Rattus norvegicus Rtn2 (Reticulon-2) [Q6WN19]

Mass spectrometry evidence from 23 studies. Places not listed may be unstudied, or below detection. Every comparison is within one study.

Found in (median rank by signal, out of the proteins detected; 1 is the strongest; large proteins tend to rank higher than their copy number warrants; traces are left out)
- gastrocnemius muscle: rank 130 of 400 (1 study)
- skeletal muscle: rank 380 of 3400 (1 study)
- plantaris muscle: rank 250 of 1100 (1 study)
- tibialis anterior muscle: rank 190 of 640 (1 study)
- left atrium: rank 1000 of 5600 (1 study)
- heart: rank 920 of 4200 (9 studies, middle half 830 to 1500)
- right atrium: rank 1100 of 5700 (1 study)
- left ventricle: rank 1100 of 5400 (1 study)
- right ventricle: rank 1100 of 5300 (1 study)
- heart left ventricle: rank 1200 of 3300 (4 studies, 620 to 1700)
- cochlea: rank 1300 of 2000 (1 study)
- cardiomyocytes: rank 2100 of 3000 (1 study)
- primitive heart tube: rank 3300 of 7100 (1 study)

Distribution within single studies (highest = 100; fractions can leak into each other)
- skeletal muscle 100, lung 2

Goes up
- 1 day of differentiation vs undifferentiated myoblasts [membrane-enriched fraction of rat L6 myoblast cell line differentiated into myotubes]: 1.6× (n=3)
- 3 days of differentiation vs undifferentiated myoblasts [membrane-enriched fraction of rat L6 myoblast cell line differentiated into myotubes]: 2.6× (n=3)
- 7-day myotubes vs undifferentiated myoblasts [membrane-enriched fraction of rat L6 myoblast cell line differentiated into myotubes]: 3.7× (n=3)

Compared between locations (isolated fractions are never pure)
- leg muscle vs kidney [Rattus norvegicus]: quantified only in leg muscle (n=4)

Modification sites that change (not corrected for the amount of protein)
- S460 phosphorylation (Q6WN19): DNP vs untreated [differentiated rat L6 myotubes]: 3.3× higher (n=4)
- S460 phosphorylation (Q6WN19): aripiprazole vs untreated [differentiated rat L6 myotubes]: 3.4× higher (n=4)